Tubgcp5 – Gamma-tubulin complex component 5, Mus musculus

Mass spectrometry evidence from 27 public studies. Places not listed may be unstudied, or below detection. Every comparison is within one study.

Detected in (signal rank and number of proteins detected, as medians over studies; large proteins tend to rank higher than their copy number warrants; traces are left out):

naive CD4+ T cells	no. 1700 of 3800 (1 study)
reticulocytes	no. 1700 of 2700 (1 study)
MH22a cells	no. 2600 of 6300 (1 study)
activated CD4+ T cells	no. 2600 of 4800 (1 study)
NIH-3T3 cells	no. 3100 of 6200 (2 studies, 1800 to 4500)
CD8+ T cells	no. 3500 of 7100 (2 studies, 1900 to 5000)
full-grown oocytes	no. 2700 of 4200 (1 study)
B16-F10 cells	no. 4300 of 7400 (1 study)
MIN6 cells	no. 4600 of 8300 (1 study)
embryonic stem cells	no. 3700 of 5300 (1 study)
mini-oocytes	no. 4100 of 6000 (1 study)
Th2 cells	no. 4500 of 7100 (1 study)
bone marrow-derived macrophages	no. 4800 of 7800 (1 study)
striatum	no. 5100 of 8800 (1 study)
spinal cord macrophages	no. 5100 of 8400 (1 study)
microglia	no. 5000 of 7400 (1 study)
embryonic fibroblasts	no. 5400 of 7700 (1 study)
dorsal root ganglion	no. 5800 of 8800 (2 studies, 5300 to 6300)
spleen	no. 5600 of 8300 (1 study)
glomeruli	no. 6400 of 9700 (1 study)
brain	no. 6900 of 9900 (1 study)
liver	no. 7300 of 11000 (1 study)

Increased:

Dot1l knockout vs wild type — mouse CD8 T cells activated and expanded in culture for 8 days — 1.7× (n=4)
postnatal day 15 vs day 10 — oocytes isolated from mouse ovaries — 2.9× (n=6)

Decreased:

wild-type Citrobacter rodentium infection vs uninfected — intestinal epithelial cells isolated from the colon of mice — 1.6× (n=2)
4F mini-oocytes (day 21) vs in vivo fully grown oocytes — oocyte-like cells (mini-oocytes) induced in culture from mouse embryonic stem cells vs fully grown oocytes collected from ovaries of mice — 2.3× (n=3)
8F mini-oocytes (day 21) vs in vivo fully grown oocytes — oocyte-like cells (mini-oocytes) induced in culture from mouse embryonic stem cells vs fully grown oocytes collected from ovaries of mice — 2× (n=3)
corneal abrasion (18 h) vs basal, in Pax6+/+ mice — tears of adult female mice — 3.3× (n=5)

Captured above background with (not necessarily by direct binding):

AP-2 alpha immunoprecipitation vs control IgG immunoprecipitation — anti-AP-2 alpha and control IgG immunoprecipitates from cerebellum of 8-week-old wild-type mice — quantified only in AP-2 alpha IP (n=4)